== Ctr1A (Copper transporter), Drosophila melanogaster ==

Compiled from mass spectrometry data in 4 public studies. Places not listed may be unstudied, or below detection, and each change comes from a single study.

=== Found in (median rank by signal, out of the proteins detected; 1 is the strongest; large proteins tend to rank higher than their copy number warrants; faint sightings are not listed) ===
testis | #2700 of 5700 (1 study)

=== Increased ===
whole third instar Drosophila melanogaster larvae | heterozygous dilp1 mutation vs mtDNA mutator alone | 2× (n=4)

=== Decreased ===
dissected guts of adult male Drosophila melanogaster | P. entomophila infection (16 h) vs uninfected | 1.8× (n=5)
Drosophila S2R+ cells | Fl(2)d knockdown vs lacZ control knockdown | quantified only in lacZ control (n=4)